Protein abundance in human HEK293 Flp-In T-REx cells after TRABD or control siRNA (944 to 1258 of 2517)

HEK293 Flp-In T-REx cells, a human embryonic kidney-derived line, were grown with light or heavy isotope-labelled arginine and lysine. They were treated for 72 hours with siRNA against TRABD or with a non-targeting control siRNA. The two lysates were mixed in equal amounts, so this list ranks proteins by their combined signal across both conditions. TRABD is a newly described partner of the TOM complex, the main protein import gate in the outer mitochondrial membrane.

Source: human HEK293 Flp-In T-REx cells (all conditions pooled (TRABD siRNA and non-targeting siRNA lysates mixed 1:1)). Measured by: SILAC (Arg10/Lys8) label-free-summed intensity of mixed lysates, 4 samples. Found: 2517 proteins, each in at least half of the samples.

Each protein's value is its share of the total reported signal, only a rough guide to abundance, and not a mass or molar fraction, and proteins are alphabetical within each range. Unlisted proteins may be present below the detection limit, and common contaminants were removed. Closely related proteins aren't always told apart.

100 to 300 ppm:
- ABCD3
- ACADVL
- ACSL3
- AGK
- AKR7A2
- ALDH1B1
- ALDH3A2
- AP1G1
- AP2M1
- AP3B1
- ATP5PF
- BCAT2
- CAP1
- CBR3
- CHCHD3
- CHMP4B
- CNDP2
- CPSF6
- CSK
- CSNK2B
- CSTF2
- DDAH1
- DDX19A/DDX19B
- DEK
- DIABLO
- DNAJC9
- DNPH1
- EBP
- ECI1
- EEF1D
- EIF2B1
- EIF4E
- EMG1
- EML4
- ERO1A
- FKBP8
- GLS
- GNA11/GNAQ/GNA14
- GRSF1
- HNRNPA3
- HSPBP1
- IPO9
- KPNA3
- KPNA6/KPNA5
- LAP3
- MAP1B
- MAP1LC3B/MAP1LC3B2/MAP1LC3A
- MAT2B
- MCMBP
- MDC1
- MLEC
- MSN
- MTHFD1L
- MYG1
- NAA25
- NDUFA4
- NDUFA5
- NDUFA8
- NDUFA9
- NEDD8
- NHERF1
- NUMA1
- NUP133
- NUP43
- NUP62
- PAFAH1B3
- PGM3
- PHPT1
- PIN4
- PITPNB
- PMPCA
- PNN
- POLDIP3
- PPAT
- PPP1CA
- PPP1CC
- PRPS1
- PSMD4
- PWP2
- RAB10
- RAB18
- RAE1
- RANBP3
- RBM28
- RO60
- SEC13
- SEPTIN11
- SMC4
- SNRNP40
- SON
- SSR1
- STAT3
- SUCLG1
- SUMO1
- TBL3
- TCERG1
- THOC2
- TLE3
- TMEM33
- TUBA1C
- TYMS
- UAP1
- UBE2C
- UBE2K
- UBE2L3
- UFM1
- USP10
- USP39
- VAPB
- XPNPEP1
- ZMPSTE24

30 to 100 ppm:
- ABCF2
- ACADM
- ACTL6A
- ADK
- AFDN
- AFG3L2
- AIP
- AK1
- ANXA11
- ANXA7
- AP2A1
- AP3D1
- AP3M1
- ATAD1
- ATIC
- ATP2B1
- ATP5ME
- ATP6V0A1
- B2M
- BLVRB
- BOP1
- BPNT1
- BTF3L4
- CAPN2
- CAPNS1
- CARHSP1
- CCNB1
- CDC123
- CDK2
- CDK4
- CHCHD2/CHCHD2P9
- CHERP
- CLTC
- CMBL
- CNOT1
- COMT
- COPG2
- COPS2
- COPS5
- COPS6
- COPZ1
- COX7C
- CPOX
- CRK
- CTNNA1
- CTSB
- CYB5B
- DARS2
- DBN1
- DDX20
- DDX47
- DENR
- DHCR7
- DPM1
- DPP3
- DSP
- DTYMK
- DYNC1LI1
- EIF2A
- EIF2AK2
- EIF2B4
- ERLIN2
- FAF1
- FANCI
- G3BP2
- GET3
- GGCT
- GLA
- GLRX5
- GMFB
- GRPEL1
- GSS
- GSTM3
- GTF2F1
- HADH
- HDAC2
- HEBP2
- HMGN1
- HNRNPR
- HSPA14
- IDH1
- IDH3B
- IMPDH1
- INA
- JPT1
- KIFBP
- KTN1
- LAMP2
- LASP1
- LGALS3BP
- LIMA1
- LRRC40
- LSM12
- LSM3
- LTV1
- ME1
- MESD
- MTAP
- MTCH2
- MYCBP
- MYO1C
- NAA10/NAA11
- NAA50
- NANS
- NAPA
- NAT10
- NCAPG
- NDUFA13
- NDUFAB1
- NENF
- NOL9
- NPC2
- NRDC
- NSDHL
- NTMT1
- NUP107
- NUP210
- NUP214
- OGA
- PAK2/PAK3
- PAPOLA
- PBDC1
- PCBD1
- PCNP
- PDCD4
- PDCD6
- PFKM
- PGAM5
- PGM1
- PHF6
- PNO1
- PPP1CB
- PPT1
- PQBP1
- PRKAR1A
- PRPSAP2
- PRRC2C
- PSME2
- PTCD3
- PTMS
- PTPN11
- PYGB
- PYGL
- RAB14
- RAB8A
- RANBP2
- RCN2
- RMDN3
- RPL10
- RPL7L1
- RPRD1B
- RPS29
- RRS1
- SACM1L
- SBDS
- SEC23B
- SEC23IP
- SEC31A
- SEC63
- SERPINB6
- SF3A2
- SLC25A4
- SMARCA5
- SMC2
- SMG1
- SNX2
- SNX3
- SPCS3
- SRPK1
- SRPRA
- STK26
- STUB1
- STX7
- TES
- TFAM
- TFG
- TIMM8A
- TK1
- TMEM109
- TMEM43
- TMOD3
- TOMM34
- TOMM70
- TRMT1
- TRMT112
- TSR1
- TWF1
- U2SURP
- UBE2V2
- UBR4
- UNC45A
- UQCR10
- UQCRB
- VAMP3/VAMP2
- VPS29
- WBP11
- WDR18
- WDR3
- YTHDF2
- ZC3H15
- ZC3HAV1
- ZFR
- ZNF326
- ZNF428